# Protein content of whole L4 Caenorhabditis elegans hermaphrodites (water-treated controls) [1-353 of 5300]

Synchronized wild-type N2 worms at the L4 larval stage were fed heat-killed E. coli OP50 and given water for 3 h. They served as the untreated controls in a study of how leucine supplementation affects outer mitochondrial membrane protein turnover. The worms were homogenized whole, so the sample covers all tissues of the animal, including body-wall muscle, intestine and the developing germline.

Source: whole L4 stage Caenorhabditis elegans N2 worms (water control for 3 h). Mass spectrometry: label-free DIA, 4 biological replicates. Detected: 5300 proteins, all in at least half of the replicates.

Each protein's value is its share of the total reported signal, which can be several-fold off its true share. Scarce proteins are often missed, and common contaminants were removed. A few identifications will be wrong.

- eef-1A.1 Elongation factor 1-alpha: 30000 ppm
- T27E9.1: 15000 ppm
- M03F4.2b Actin-4: 13000 ppm
- atp-2 ATP synthase subunit beta, mitochondrial: 10000 ppm
- ahcy-1 Adenosylhomocysteinase: 10000 ppm
- rpl-23 Large ribosomal subunit protein uL14: 9200 ppm
- htz-1 Histone H2A.V: 8900 ppm
- eef-2 Elongation factor 2: 8700 ppm
- rack-1 Small ribosomal subunit protein RACK1: 8600 ppm
- hsp-1 Heat shock protein hsp-1: 8400 ppm
- atp-1 ATP synthase subunit alpha, mitochondrial: 8400 ppm
- rpl-13 Large ribosomal subunit protein eL13: 7900 ppm
- rps-3A Small ribosomal subunit protein eS1: 7900 ppm
- rpl-21 Large ribosomal subunit protein eL21: 7400 ppm
- rpl-19 Large ribosomal subunit protein eL19: 7300 ppm
- vdac-1 Probable voltage-dependent anion-selective channel: 6900 ppm
- F53A3.3a: 6200 ppm
- T25C8.2 Actin-5: 6200 ppm
- Y105E8A.16 Ribosomal_S10 domain-containing protein: 6200 ppm
- rpl-6 Large ribosomal subunit protein eL6: 6100 ppm
- W09H1.6b Galectin: 6000 ppm
- his-48/his-41/his-4/… Probable histone H2B 4: 5900 ppm
- pdi-2 Protein disulfide-isomerase 2: 5900 ppm
- rpl-18 Large ribosomal subunit protein eL18: 5800 ppm
- crt-1 Calreticulin: 5600 ppm
- rpl-36 Large ribosomal subunit protein eL36: 5500 ppm
- rpl-18A Large ribosomal subunit protein eL20: 5400 ppm
- rpl-35 Large ribosomal subunit protein uL29: 5400 ppm
- rpl-13A Large ribosomal subunit protein uL13: 5000 ppm
- rpl-7A Large ribosomal subunit protein eL8: 5000 ppm
- Y57G11C.16: 4900 ppm
- rpl-5 Large ribosomal subunit protein uL18: 4700 ppm
- rpl-10a Large ribosomal subunit protein uL1: 4700 ppm
- rps-16 Small ribosomal subunit protein uS9: 4600 ppm
- eef-1G Probable elongation factor 1-gamma: 4600 ppm
- unc-54 Myosin-4: 4500 ppm
- tct-1 Translationally-controlled tumor protein homolog: 4500 ppm
- rplp-0 Large ribosomal subunit protein uL10: 4500 ppm
- rps-7 Small ribosomal subunit protein eS7: 4400 ppm
- Y105E8B.1o: 4300 ppm
- cyn-7 Peptidyl-prolyl cis-trans isomerase 7: 4300 ppm
- rps-3 Small ribosomal subunit protein uS3: 4300 ppm
- T24B8.1a: 4300 ppm
- rps-2 Small ribosomal subunit protein uS5: 4200 ppm
- rps-9 Small ribosomal subunit protein uS4: 4200 ppm
- D1007.6 S10_plectin domain-containing protein: 4100 ppm
- rpl-28 Large ribosomal subunit protein eL28: 4100 ppm
- unc-15 Paramyosin: 4100 ppm
- C42C1.14: 4100 ppm
- mlc-1/mlc-2 Myosin regulatory light chain 1: 3900 ppm
- rpl-24 Large ribosomal subunit protein eL24: 3900 ppm
- his-2 Histone H3: 3800 ppm
- rpl-12 Large ribosomal subunit protein uL11: 3800 ppm
- gpd-2 Glyceraldehyde-3-phosphate dehydrogenase 2: 3800 ppm
- his-3 Histone H2A: 3800 ppm
- F54C1.7: 3700 ppm
- mlc-3 Myosin, essential light chain: 3700 ppm
- rps-8 Small ribosomal subunit protein eS8: 3600 ppm
- rpl-7 Large ribosomal subunit protein uL30: 3500 ppm
- sams-1 Probable S-adenosylmethionine synthase 1: 3500 ppm
- lbp-6 Fatty acid-binding protein homolog 6: 3400 ppm
- lev-11 Tropomyosin isoforms c/e: 3400 ppm
- C04F12.4 Ribosomal_L14e domain-containing protein: 3400 ppm
- rpl-3 Large ribosomal subunit protein uL3: 3400 ppm
- par-5 14-3-3-like protein 1: 3400 ppm
- cts-1 Probable citrate synthase, mitochondrial: 3300 ppm
- eef-1B.1 Probable elongation factor 1-beta/1-delta 1: 3300 ppm
- rpl-4 Large ribosomal subunit protein uL4: 3300 ppm
- rps-4 Small ribosomal subunit protein eS4: 3300 ppm
- inf-1 Eukaryotic initiation factor 4A: 3100 ppm
- rps-12 Small ribosomal subunit protein eS12: 3100 ppm
- rpl-8 Large ribosomal subunit protein uL2: 3100 ppm
- rps-27 Small ribosomal subunit protein eS27: 3000 ppm
- hsp-60 Chaperonin homolog Hsp-60, mitochondrial: 3000 ppm
- his-1 Histone H4: 3000 ppm
- prdx-3 Probable peroxiredoxin prdx-3: 3000 ppm
- rpl-27 Large ribosomal subunit protein eL27: 3000 ppm
- hsp-3 Heat shock 70 kDa protein C: 2800 ppm
- rpl-23A.2 Large ribosomal subunit protein uL23B: 2800 ppm
- vha-13 V-type proton ATPase catalytic subunit A: 2800 ppm
- rpl-10L Large ribosomal subunit protein uL16: 2800 ppm
- rpl-23A.1 Large ribosomal subunit protein uL23A: 2700 ppm
- ubq-2 Ubiquitin-ribosomal protein eL40 fusion protein: 2700 ppm
- H06O01.1 Protein disulfide-isomerase: 2700 ppm
- rps-0 Small ribosomal subunit protein uS2: 2700 ppm
- F01G4.6b Phosphate carrier protein, mitochondrial: 2700 ppm
- Y56A3A.21: 2600 ppm
- alh-8 Probable methylmalonate-semialdehyde/malonate-semialdehyde dehydrogenase [acylating], mitochondrial: 2600 ppm
- ech-6 Probable enoyl-CoA hydratase, mitochondrial: 2500 ppm
- Y106G6H.3a Ribosomal_L7Ae domain-containing protein: 2400 ppm
- prdx-2 Peroxiredoxin prdx-2: 2400 ppm
- cyn-5 Peptidyl-prolyl cis-trans isomerase 5: 2400 ppm
- Y69A2AR.18: 2400 ppm
- rpl-17 Large ribosomal subunit protein uL22: 2400 ppm
- rpl-9 Large ribosomal subunit protein uL6: 2300 ppm
- C55B7.4a Probable acyl-CoA dehydrogenase: 2300 ppm
- F59B8.2a Isocitrate dehydrogenase: 2200 ppm
- rpl-35A Large ribosomal subunit protein eL33: 2200 ppm
- Y22D7AL.10: 2100 ppm
- hsp-6 Heat shock protein hsp-6: 2100 ppm
- icd-1 Transcription factor BTF3 homolog: 2100 ppm
- F46H5.3 Probable arginine kinase F46H5.3: 2100 ppm
- pdhb-1 Pyruvate dehydrogenase E1 component subunit beta, mitochondrial: 2000 ppm
- rps-23 Small ribosomal subunit protein uS12: 2000 ppm
- R11A5.4a: 1900 ppm
- rps-14 Small ribosomal subunit protein uS11: 1900 ppm
- rplp-2.1 Large ribosomal subunit protein P2: 1900 ppm
- enpl-1 Endoplasmin homolog: 1900 ppm
- Y71F9AM.6: 1900 ppm
- tbb-2 Tubulin beta-2 chain: 1800 ppm
- F28H1.2 Calponin-homology (CH) domain-containing protein: 1800 ppm
- dim-1 Disorganized muscle protein 1: 1800 ppm
- C34F6.8 Isocitrate dehydrogenase: 1800 ppm
- F58F12.1 ATP synthase subunit delta, mitochondrial: 1800 ppm
- C26F1.4 40S ribosomal protein S30: 1700 ppm
- far-2 Fatty-acid and retinol-binding protein 2: 1700 ppm
- ZK829.4 Glutamate dehydrogenase: 1700 ppm
- F27C1.7a: 1700 ppm
- hsp-90 Heat shock protein 90: 1700 ppm
- pmt-2 Phosphoethanolamine N-methyltransferase 2: 1600 ppm
- rpl-11.2 Large ribosomal subunit protein uL5B: 1600 ppm
- R07H5.8 PfkB domain-containing protein: 1600 ppm
- enol-1 Enolase: 1600 ppm
- C06H2.1: 1600 ppm
- aldo-2 Fructose-bisphosphate aldolase 2: 1600 ppm
- ran-1 GTP-binding nuclear protein ran-1: 1600 ppm
- mel-32 Serine hydroxymethyltransferase: 1600 ppm
- F10G7.2 Staphylococcal nuclease domain-containing protein: 1500 ppm
- ctsa-1.1 Serine carboxypeptidase ctsa-1.1: 1500 ppm
- rps-5 Small ribosomal subunit protein uS7: 1500 ppm
- K11D9.2b Calcium-transporting ATPase: 1400 ppm
- Y71H2AM.23 Tr-type G domain-containing protein: 1400 ppm
- tba-2 Tubulin alpha-2 chain: 1400 ppm
- mdh-1 Malate dehydrogenase, cytoplasmic: 1300 ppm
- rps-17 Small ribosomal subunit protein eS17: 1300 ppm
- C08H9.2: 1300 ppm
- rpl-22 Large ribosomal subunit protein eL22: 1300 ppm
- F01G10.1 Transket_pyr domain-containing protein: 1300 ppm
- ucr-1 Cytochrome b-c1 complex subunit 1, mitochondrial: 1300 ppm
- rpl-36A Large ribosomal subunit protein eL42: 1300 ppm
- T28D6.2 Tubulin alpha chain: 1300 ppm
- mig-6 Papilin: 1300 ppm
- ttr-16 Transthyretin-like protein 16: 1300 ppm
- rps-19 Small ribosomal subunit protein eS19: 1200 ppm
- mdh-2 Malate dehydrogenase, mitochondrial: 1200 ppm
- cyn-3 Peptidyl-prolyl cis-trans isomerase 3: 1200 ppm
- vha-12 V-type proton ATPase subunit B 1: 1200 ppm
- aco-2 Probable aconitate hydratase, mitochondrial: 1200 ppm
- vha-15 Probable V-type proton ATPase subunit H 2: 1200 ppm
- R09B3.3 RRM domain-containing protein: 1200 ppm
- prmt-1 Protein arginine N-methyltransferase 1: 1200 ppm
- rpl-26 Large ribosomal subunit protein uL24: 1200 ppm
- asp-1 Aspartic protease 1: 1200 ppm
- asg-2 Probable ATP synthase subunit g 2, mitochondrial: 1200 ppm
- F53A2.7: 1100 ppm
- iff-2 Eukaryotic translation initiation factor 5A-2: 1100 ppm
- F40F11.1 Ribosomal_S17_N domain-containing protein: 1100 ppm
- gta-1 Probable 4-aminobutyrate aminotransferase, mitochondrial: 1100 ppm
- hel-1 Spliceosome RNA helicase DDX39B homolog: 1100 ppm
- R04F11.2: 1100 ppm
- W08E12.7 Peptidase_M24 domain-containing protein: 1100 ppm
- F58G4.1: 1100 ppm
- W01B11.3 Nop domain-containing protein: 1000 ppm
- rpl-37A Large ribosomal subunit protein eL43: 1000 ppm
- aco-1 Cytoplasmic aconitate hydratase: 1000 ppm
- F56D12.5 HABP4_PAI-RBP1 domain-containing protein: 1000 ppm
- F09F7.4a 3-hydroxyisobutyryl-CoA hydrolase, mitochondrial: 1000 ppm
- unc-87 Protein unc-87: 1000 ppm
- F25H2.5 Nucleoside diphosphate kinase: 1000 ppm
- cyc-2.1 Cytochrome c 2.1: 1000 ppm
- ifb-2 Intermediate filament protein ifb-2: 1000 ppm
- hsp-12.2 Heat shock protein Hsp-12.2: 990 ppm
- pdi-1 Protein disulfide-isomerase 1: 990 ppm
- oatr-1 Probable ornithine aminotransferase, mitochondrial: 980 ppm
- asb-2 ATP synthase F(0) complex subunit B2, mitochondrial: 980 ppm
- phb-2 Mitochondrial prohibitin complex protein 2: 960 ppm
- Y47G6A.15: 950 ppm
- ifb-1 Intermediate filament protein ifb-1: 940 ppm
- W06A7.3f Reticulon-like protein: 940 ppm
- T22F3.3b Alpha-1,4 glucan phosphorylase: 930 ppm
- tpi-1 Triosephosphate isomerase: 930 ppm
- Y57G11C.10a Rab GDP dissociation inhibitor: 930 ppm
- dkc-1 Putative H/ACA ribonucleoprotein complex subunit 4: 930 ppm
- aldo-1 Fructose-bisphosphate aldolase 1: 930 ppm
- ftt-2 14-3-3-like protein 2: 920 ppm
- fib-1 rRNA 2'-O-methyltransferase fibrillarin: 920 ppm
- vha-8 V-type proton ATPase subunit E: 910 ppm
- rpl-38 Large ribosomal subunit protein eL38: 910 ppm
- C44E4.4: 910 ppm
- Y73B6BL.6a: 910 ppm
- nol-56 Nucleolar protein 56: 900 ppm
- F27D4.1 Probable electron transfer flavoprotein subunit alpha, mitochondrial: 900 ppm
- C44B7.10 AcetylCoA_hyd_C domain-containing protein: 900 ppm
- Y40B10A.1b FABP domain-containing protein: 900 ppm
- C31C9.2: 880 ppm
- far-1 Fatty-acid and retinol-binding protein 1: 880 ppm
- F32D1.2: 880 ppm
- idha-1 Probable isocitrate dehydrogenase [NAD] subunit alpha, mitochondrial: 850 ppm
- icd-2 Nascent polypeptide-associated complex subunit alpha: 850 ppm
- cct-8 T-complex protein 1 subunit theta: 840 ppm
- T25F10.6a: 830 ppm
- ola-1 Obg-like ATPase 1: 820 ppm
- myo-2 Myosin-2: 810 ppm
- F54D8.3a Aldedh domain-containing protein: 800 ppm
- cct-4 T-complex protein 1 subunit delta: 790 ppm
- let-767 Very-long-chain 3-oxooacyl-coA reductase let-767: 790 ppm
- C39F7.4: 790 ppm
- W10C8.5: 790 ppm
- F32H2.5 Carrier domain-containing protein: 780 ppm
- F36A2.7: 780 ppm
- ifc-2 Intermediate filament protein ifc-2: 770 ppm
- cct-1 T-complex protein 1 subunit alpha: 770 ppm
- cdc-48.2 Transitional endoplasmic reticulum ATPase homolog 2: 750 ppm
- C35B1.5 Thioredoxin domain-containing protein: 750 ppm
- ZC155.1 Annexin: 750 ppm
- sars-1 Probable serine--tRNA ligase, cytoplasmic: 750 ppm
- F43E2.5 PMSR domain-containing protein: 750 ppm
- E01G4.6: 740 ppm
- F36H1.1a Peptidylprolyl isomerase: 730 ppm
- Y24D9A.8a Transaldolase: 720 ppm
- rpt-5 26S protease regulatory subunit 6A: 720 ppm
- unc-27 Troponin I 2: 710 ppm
- Y57G11C.15a Plug_translocon domain-containing protein: 710 ppm
- daf-41 Co-chaperone protein daf-41: 710 ppm
- alh-9 Putative aldehyde dehydrogenase family 7 member A1 homolog: 710 ppm
- phb-1 Mitochondrial prohibitin complex protein 1: 710 ppm
- hsp-110 Heat shock protein 110: 700 ppm
- rps-25 Small ribosomal subunit protein eS25: 690 ppm
- lmp-1 LAMP family protein lmp-1: 690 ppm
- mthf-1 Probable methylenetetrahydrofolate reductase (NADPH): 690 ppm
- C50F2.6a Peptidylprolyl isomerase: 690 ppm
- rps-15 Small ribosomal subunit protein uS19: 690 ppm
- rps-21 Small ribosomal subunit protein eS21: 680 ppm
- pgk-1 Probable phosphoglycerate kinase: 670 ppm
- myo-3 Myosin-3: 670 ppm
- T08H10.1 Aldo_ket_red domain-containing protein: 670 ppm
- F52H3.7b Galectin: 670 ppm
- pyp-1 Inorganic pyrophosphatase 1: 660 ppm
- rpl-15 Large ribosomal subunit protein eL15: 660 ppm
- D2096.8: 650 ppm
- Y106G6H.2 Polyadenylate-binding protein: 650 ppm
- R04F11.5: 650 ppm
- eif-6 Eukaryotic translation initiation factor 6: 650 ppm
- got-1.2 Aspartate aminotransferase, cytoplasmic: 650 ppm
- Y37E3.8a Ribosomal_L18e\/L15P domain-containing protein: 640 ppm
- K07A3.1a FBPase domain-containing protein: 640 ppm
- kars-1 Lysine--tRNA ligase: 640 ppm
- rho-1 Ras-like GTP-binding protein rhoA: 640 ppm
- pas-3 Proteasome subunit alpha type-4: 640 ppm
- C53D5.6 Importin N-terminal domain-containing protein: 630 ppm
- C07D8.6 Aldo_ket_red domain-containing protein: 630 ppm
- F22A3.6a: 620 ppm
- fah-1 Fumarylacetoacetase: 620 ppm
- tars-1 Threonine--tRNA ligase, cytoplasmic: 620 ppm
- F09B12.3 Putative phospholipase B-like 2: 610 ppm
- F42G8.12 Cytochrome b-c1 complex subunit Rieske, mitochondrial: 610 ppm
- gst-1 Glutathione S-transferase P: 610 ppm
- dld-1 Dihydrolipoyl dehydrogenase, mitochondrial: 610 ppm
- gtbp-1 Ras GTPase-activating protein-binding protein gtbp-1: 610 ppm
- C53A5.1: 610 ppm
- Y48B6A.14 HMG box domain-containing protein: 600 ppm
- lec-3 32 kDa beta-galactoside-binding lectin lec-3: 600 ppm
- cpl-1 Cathepsin L-like: 600 ppm
- tomm-40 Mitochondrial import receptor subunit TOM40 homolog: 600 ppm
- hphd-1 Hydroxyacid-oxoacid transhydrogenase, mitochondrial: 590 ppm
- ZC101.2l Basement membrane proteoglycan: 590 ppm
- ogdh-1 2-oxoglutarate dehydrogenase, mitochondrial: 590 ppm
- lbp-2 Fatty acid-binding protein homolog 2: 590 ppm
- mua-6 Intermediate filament protein ifa-2: 590 ppm
- mup-2 Troponin T: 580 ppm
- myo-1 Myosin-1: 580 ppm
- cct-2 T-complex protein 1 subunit beta: 580 ppm
- clu-1 Clustered mitochondria protein homolog: 580 ppm
- tomm-20 Mitochondrial import receptor subunit TOM20 homolog: 570 ppm
- ZK809.3: 570 ppm
- W09C5.8: 570 ppm
- Y105C5B.28a Glutamine synthetase: 560 ppm
- T25B6.2: 560 ppm
- hadb-1 Probable 3-ketoacyl-CoA thiolase: 560 ppm
- gars-1 Glycine--tRNA ligase: 560 ppm
- pfn-1 Profilin-1: 550 ppm
- T10B5.5a T-complex protein 1 subunit eta: 550 ppm
- C14F11.1 Aspartate aminotransferase: 550 ppm
- F23C8.5a ETF domain-containing protein: 540 ppm
- ipgm-1 2,3-bisphosphoglycerate-independent phosphoglycerate mutase: 540 ppm
- rsp-1 Probable splicing factor, arginine/serine-rich 1: 540 ppm
- F53E2.2 Actin-depolymerizing factor 1, isoforms a/b: 540 ppm
- sdha-1 Succinate dehydrogenase [ubiquinone] flavoprotein subunit, mitochondrial: 540 ppm
- rpt-3 Probable 26S proteasome regulatory subunit 6B: 530 ppm
- gas-1 Probable NADH dehydrogenase [ubiquinone] iron-sulfur protein 2, mitochondrial: 530 ppm
- sucl-1 Succinate--CoA ligase [ADP/GDP-forming] subunit alpha, mitochondrial: 530 ppm
- C47B2.4 Proteasome subunit beta: 530 ppm
- pam-1 Puromycin-sensitive aminopeptidase: 530 ppm
- Y39G8B.1a Aldo_ket_red domain-containing protein: 530 ppm
- M03A8.1 SCP2 domain-containing protein: 530 ppm
- vha-11 V-type proton ATPase subunit C: 530 ppm
- T05G5.10b Eukaryotic translation initiation factor 5A: 530 ppm
- F15E11.1: 530 ppm
- R53.4 Putative ATP synthase subunit f, mitochondrial: 530 ppm
- vha-14 V-type proton ATPase subunit D: 520 ppm
- mtrr-1 Methionine synthase reductase: 520 ppm
- lmn-1 Lamin-1: 520 ppm
- Y47G6A.9: 510 ppm
- pbs-4 Proteasome subunit beta type-2: 510 ppm
- chc-1 Probable clathrin heavy chain 1: 510 ppm
- suca-1 Succinate--CoA ligase [ADP-forming] subunit beta, mitochondrial: 510 ppm
- C14F11.6: 510 ppm
- cct-5 T-complex protein 1 subunit epsilon: 510 ppm
- R151.2a Pribosyltran_N domain-containing protein: 500 ppm
- kin-2 cAMP-dependent protein kinase regulatory subunit: 500 ppm
- F57H12.1: 500 ppm
- anc-1 Nuclear anchorage protein 1: 500 ppm
- rps-28 Small ribosomal subunit protein eS28: 490 ppm
- Y54F10AM.5 NADH dehydrogenase [ubiquinone] 1 alpha subcomplex subunit 8: 490 ppm
- ZK1010.7 Col_cuticle_N domain-containing protein: 490 ppm
- plp-1 Transcriptional activator plp-1: 490 ppm
- acdh-10 Probable medium-chain specific acyl-CoA dehydrogenase 10, mitochondrial: 490 ppm
- asp-6 Aspartic protease 6: 490 ppm
- F25B4.1 Aminomethyltransferase: 490 ppm
- Y63D3A.7 L51_S25_CI-B8 domain-containing protein: 490 ppm
- F09E5.3 Putative deoxyribose-phosphate aldolase: 480 ppm
- pas-4 Proteasome subunit alpha type-7: 470 ppm
- pdi-6 Protein disulfide-isomerase A6 homolog: 470 ppm
- Y43F4B.5a: 470 ppm
- snr-2 Probable small nuclear ribonucleoprotein-associated protein B: 470 ppm
- gpdh-2 Probable glycerol-3-phosphate dehydrogenase 2: 470 ppm
- Y55B1AR.1 Galectin: 470 ppm
- M03F4.7a: 470 ppm
- kat-1 Acetyl-CoA acetyltransferase homolog, mitochondrial: 470 ppm
- fum-1 Probable fumarate hydratase, mitochondrial: 460 ppm
- F58B3.1: 460 ppm
- VC5.3a: 460 ppm
- daf-22 Non-specific lipid-transfer protein-like 2: 460 ppm
- ifc-1 Intermediate filament protein ifc-1: 460 ppm
- egl-45 Eukaryotic translation initiation factor 3 subunit A: 460 ppm
- F25H5.3a Pyruvate kinase: 460 ppm
- F31D4.3 Peptidylprolyl isomerase: 460 ppm
- T02H6.11: 460 ppm
- F53A9.10: 460 ppm
- dars-1 Aspartate--tRNA ligase, cytoplasmic: 450 ppm
- T07A9.11: 450 ppm
- F35C5.6: 450 ppm
- ZK1248.16 Galectin: 450 ppm
- dao-5 Nucleolar protein dao-5: 450 ppm
- pbs-5 Proteasome subunit pbs-5: 450 ppm
- unc-60 Actin-depolymerizing factor 2, isoform c: 450 ppm
- ZK6.10a: 450 ppm
- let-2 Collagen alpha-2(IV) chain: 440 ppm
- F46E10.9 Thioredoxin domain-containing protein: 440 ppm
- fat-2 Delta(12) fatty acid desaturase fat-2: 440 ppm
- Y60A3A.9 GOLD domain-containing protein: 440 ppm
- T05H4.5 NADH-cytochrome b5 reductase: 440 ppm
- F39H11.5 Proteasome subunit beta: 440 ppm

The most abundant proteins are mainly the protein-synthesis machinery: elongation factor 1-alpha, elongation factor 2 and many ribosomal subunits, together with actins and histones. Mitochondrial ATP synthase alpha and beta subunits and the outer-membrane channel VDAC rank high, and body-wall muscle contributes myosin heavy chain (unc-54) and paramyosin (unc-15). Values are each protein's share of the total measured protein signal, not absolute amounts.